Adenomatous polyposis coli protein (APC), Homo sapiens (entries 1 to 160 of 321)

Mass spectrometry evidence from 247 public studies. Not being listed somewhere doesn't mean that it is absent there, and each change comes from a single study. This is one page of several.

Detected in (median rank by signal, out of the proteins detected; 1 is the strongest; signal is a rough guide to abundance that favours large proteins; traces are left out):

colon cancer cells: #110 of 6100 (1 study)
iPSC-derived retinal pigment epithelium: #410 of 7600 (1 study)
A549-ACE2 cells (Homo sapiens with Severe acute respiratory syndrome-related coronavirus): #630 of 5700 (1 study)
D283 Med cells: #1000 of 9600 (1 study)
MDA-MB-468 cells: #1000 of 7000 (2 studies, 600 to 1500)
hCMEC/D3 cells: #750 of 3200 (1 study)
iPSC-derived neural cells: #1500 of 8300 (1 study)
AsPC-1 cells: #1400 of 6700 (1 study)
retinal pigment epithelium: #1600 of 7100 (1 study)
CA1 region of hippocampus: #1300 of 5300 (1 study)
skeletal muscle fibers: #1200 of 3200 (1 study)
JJN-3 cells: #2000 of 8400 (1 study)
cortical organoids: #1700 of 5400 (2 studies, 1500 to 1900)
IMR-32 cells: #1400 of 3200 (1 study)
A549-ACE2 cells (Homo sapiens with Severe acute respiratory syndrome coronavirus 2): #2000 of 6000 (2 studies, 570 to 3400)
A549-ACE2 cells: #2000 of 6000 (2 studies, 520 to 3400)
DKFZ-BT66 cells: #1900 of 5700 (1 study)
HEK293 Flp-In cells: #2400 of 8400 (1 study)
iPSC-derived cortical neurons: #1800 of 4600 (1 study)
DKFZ-BT40 cells: #2000 of 5600 (1 study)
Flp-In 293 cells: #2400 of 7700 (1 study)
perirhinal cortex: #1900 of 4900 (1 study)
prefrontal cortex: #2600 of 8500 (1 study)
white matter: #2500 of 6900 (1 study)
hippocampus: #2200 of 5300 (1 study)
RCC4 cells: #2400 of 6300 (1 study)
NCI-H929 cells: #2800 of 8500 (1 study)
1321N1 cells: #3100 of 11000 (1 study)
hippocampal graft (Homo sapiens with Mus musculus): #2600 of 7600 (1 study)
RC-K8 cells: #2700 of 7800 (1 study)
cerebral organoids: #2600 of 6900 (2 studies, 1600 to 3600)
GSC456 glioblastoma stem cells: #2600 of 7000 (1 study)
enteroids: #2500 of 6300 (1 study)
BLM cells: #2900 of 7700 (1 study)
KBM-7 cells: #2900 of 7500 (1 study)
fibroblasts (Homo sapiens with Murine respirovirus): #2900 of 7300 (1 study)
LS180 cells: #3500 of 11000 (1 study)
fibroblasts: #2900 of 7300 (1 study)
induced neurons: #3000 of 7600 (3 studies, 2300 to 5200)
SUM159PT cells: #3000 of 7200 (1 study)
THP-1 macrophages: #2300 of 4000 (2 studies, 450 to 4100)
luminal progenitor cells: #2800 of 5800 (1 study)
SK-MEL-28 cells: #3800 of 11000 (1 study)
urothelial cells (Homo sapiens with BK polyomavirus): #3200 of 7500 (1 study)
medulloblastoma: #3300 of 7700 (2 studies, 1600 to 4900)
Ewing sarcoma cells: #3200 of 7300 (1 study)
kidney tubular epithelial cells: #3600 of 9200 (1 study)
cerebral cortex: #2800 of 5600 (1 study)
motor cortex: #2100 of 3000 (1 study)
HAP1 cells: #3300 of 7600 (5 studies, 2200 to 4900)
renal proximal tubular epithelial cells: #3300 of 7500 (1 study)
iPSC-derived dopaminergic neurons: #3600 of 8800 (1 study)
urothelial cells: #3400 of 7500 (1 study)
LP-1 cells: #3500 of 8100 (1 study)
HFFF-TERT fibroblasts (Homo sapiens with Human betaherpesvirus 5): #3300 of 7000 (2 studies, 3000 to 3500)
SK-MEL-147 cells: #3500 of 8000 (1 study)
K562 cells: #3400 of 7700 (5 studies, 2200 to 4500)
ovarian clear cell carcinoma cells: #3100 of 6100 (1 study)
head and neck squamous cell carcinoma tumor: #3800 of 9200 (1 study)
A375 cells: #3400 of 7400 (4 studies, 290 to 5500)
heart left ventricle: #2900 of 5300 (2 studies, 510 to 5200)
renal proximal tubular epithelial cells (Homo sapiens with BK polyomavirus): #3400 of 7500 (1 study)
HepG2 cells: #3600 of 8200 (5 studies, 510 to 6300)
dental pulp stem cells: #2600 of 4400 (1 study)
Flp-In T-REx 293 cells: #3700 of 8300 (1 study)
LPS141 cells: #3700 of 8200 (1 study)
stem cell-derived cardiomyocyte aggregates: #2600 of 4000 (1 study)
SNU-C5 cells (Homo sapiens with Escherichia coli): #3900 of 9100 (1 study)
TIG-3 cells: #3400 of 6700 (1 study)
SNU-C5 cells: #3700 of 8000 (1 study)
intestinal epithelial cell monolayers: #3100 of 5500 (1 study)
BT-549 cells: #3600 of 7500 (1 study)
A431 cells: #3700 of 7900 (1 study)
NCI-H2030 cells: #3800 of 7900 (1 study)
293T cells (Homo sapiens with Severe acute respiratory syndrome coronavirus 2): #3700 of 7600 (1 study)
293T cells: #3700 of 7600 (1 study)
U937 cells: #3700 of 7300 (1 study)
fibroblasts (Homo sapiens with human cytomegalovirus): #3500 of 6600 (1 study)
induced pluripotent stem cells: #3900 of 8000 (5 studies, 3500 to 5200)
A549 cells (Homo sapiens with Influenza A virus): #4000 of 8600 (1 study)
HT-1080 cells: #4100 of 8500 (2 studies, 3600 to 4500)
NCI-H1975 cells: #4000 of 7900 (1 study)
Huh7 cells: #4200 of 8700 (4 studies, 3900 to 4500)
HEK293 cells: #3800 of 7200 (17 studies, middle half 3600 to 4300)
HBEC3-KT cells: #3100 of 4600 (1 study)
THP-1 cells: #3800 of 7100 (1 study)
intestinal organoid monolayers: #3600 of 6300 (1 study)
Huh7 cells (Homo sapiens with Severe acute respiratory syndrome coronavirus 2): #4000 of 7600 (1 study)
embryoid bodies: #3900 of 7200 (1 study)
Jurkat cells: #4100 of 7700 (3 studies, 2100 to 6300)
entorhinal cortex: #3300 of 4800 (1 study)
OPM-2 cells: #4200 of 8100 (1 study)
T-REx-293 cells: #4500 of 8900 (1 study)
OCI-Ly1 cells: #4200 of 7900 (1 study)
RKO cells: #4000 of 7000 (5 studies, 2500 to 4700)
HFFF2 cells (Homo sapiens with Human betaherpesvirus 5): #3900 of 6800 (1 study)
HCT116 cells: #4000 of 7000 (8 studies, middle half 3200 to 4600)
MEL202 R625G-DEG cells: #4300 of 7900 (1 study)
SK-MEL-2 cells: #4400 of 8000 (1 study)
iPSC-derived neuronal cells: #4300 of 7600 (1 study)
HaCaT cells (Homo sapiens with Human alphaherpesvirus 1): #3700 of 5800 (1 study)
intestinal organoid monolayers (Homo sapiens with microbial community): #3900 of 6300 (1 study)
Mast97 cells: #4600 of 8700 (1 study)
cancer cell lines: #4300 of 7300 (1 study)
MDA-MB-231 cells: #4600 of 8500 (6 studies, 2900 to 6500)
KYSE-270 cells: #4500 of 8300 (1 study)
iPSC-derived neurons: #4500 of 8100 (3 studies, 3900 to 4600)
ovarian tumor: #4800 of 8900 (1 study)
U2OS cells: #4400 of 7700 (6 studies, 2500 to 5700)
THP-1 macrophages (Homo sapiens with Vaccinia virus): #4300 of 7200 (1 study)
brain: #4100 of 6300 (1 study)
pancreatic neuroendocrine neoplasm: #4300 of 7000 (1 study)
HEK293T cells: #4400 of 7300 (14 studies, middle half 3300 to 4900)
pancreatic cancer cells: #4100 of 6300 (1 study)
Ishikawa cells: #4300 of 6800 (1 study)
iPSC-derived astrocytes (Homo sapiens with JC polyomavirus): #4500 of 7600 (1 study)
MCF7 cells: #4200 of 6600 (7 studies, 560 to 5500)
A549 cells: #4400 of 7200 (8 studies, middle half 3800 to 4800)
BT-20 cells: #4700 of 8100 (1 study)
22Rv1 cells: #4500 of 7300 (1 study)
metastatic pancreatic ductal adenocarcinoma tumor: #4400 of 7000 (1 study)
A549 cells (Homo sapiens with Simian adenovirus Y25 with Severe acute respiratory syndrome coronavirus 2): #4200 of 6400 (1 study)
SK-N-BE(2) cells: #4100 of 6000 (1 study)
foreskin fibroblasts: #4500 of 7200 (1 study)
COR-L24 cells: #4900 of 8500 (1 study)
LS1034 cells: #4800 of 7900 (1 study)
HFFF-TERT fibroblasts (Homo sapiens with human cytomegalovirus): #4600 of 7300 (1 study)
cultured breast cell line: #4500 of 6900 (1 study)
medulloblastoma tumor: #5000 of 8300 (1 study)
osteosarcoma cells: #4600 of 7100 (1 study)
MAST109 cells: #5200 of 8700 (1 study)
hTERT RPE-1 cells: #4700 of 7100 (1 study)
bone marrow mesenchymal stem cells: #4700 of 7100 (1 study)
glioblastoma cells: #4700 of 7200 (1 study)
lentoid bodies: #5200 of 8700 (1 study)
PANC-1 cells: #5200 of 8600 (1 study)
KCNR cells: #5300 of 8700 (1 study)
SH-SY5Y cells: #5500 of 9400 (5 studies, 1000 to 6500)
1BR3-hTERT cells: #4900 of 7400 (1 study)
fibroblasts (Homo sapiens with Human betaherpesvirus 5): #4800 of 6900 (1 study)
HaCaT cells: #5300 of 8400 (3 studies, 3800 to 6500)
MCF7 and T47D cells: #5100 of 7400 (1 study)
embryonic stem cells: #5600 of 9000 (3 studies, 4400 to 6300)
pancreatic tumor: #5200 of 7600 (1 study)
DLD-1 cells: #5900 of 9300 (2 studies, 5700 to 6100)
TT cells: #5600 of 8100 (1 study)
Merkel cell carcinoma xenograft tumor (Homo sapiens with Mus musculus): #6600 of 11000 (1 study)
iPSC-derived cardiomyocytes: #7600 of 11000 (1 study)

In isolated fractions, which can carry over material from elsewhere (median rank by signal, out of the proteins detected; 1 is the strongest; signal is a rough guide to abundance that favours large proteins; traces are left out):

MIA PaCa-2 cells, culture medium: #280 of 1100 (1 study)
RKO cells, culture medium: #610 of 2200 (1 study)
HEK293 cells, chromatin: #1300 of 4500 (1 study)

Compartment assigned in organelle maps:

nucleus (UniProt gives cell junction and adherens junction): U2OS cells, NCI-H1975 cells, NCI-H2009 cells
nucleosol (UniProt gives cell junction and adherens junction): HCC827 cells, NCI-H322 cells

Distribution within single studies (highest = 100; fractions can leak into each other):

BT-549 cells 100, MDA-MB-453 cells 80, MDA-MB-468 cells 78, HCC1937 cells 68, down to SUM185PE cells 53
HEK293T cells 100, HCT116 cells 81, U2OS cells 78, RPE1 cells 37
BLM cells 100, SK-MEL-147 cells 69, LPS141 cells 66, A431 cells 64, down to K562 cells 34
AsPC-1 cells 100, PANC-1 cells 12, SW1990 cells 11, MIA PaCa-2 cells 5, down to Panc 10.05 cells 2
K562 cells 100, NOMO-1 cells 47, MOLM-16 cells 30

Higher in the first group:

10-week cortical organoids differentiated from human induced pluripotent stem cells vs human induced pluripotent stem cells (UCLiOO017-A-1 line); cortical organoids (IDMA medium) vs undifferentiated iPSCs: 6.9× (n=3)
cultured human cells; STM METTL3 inhibitor vs DMSO: 1.4× (n=4)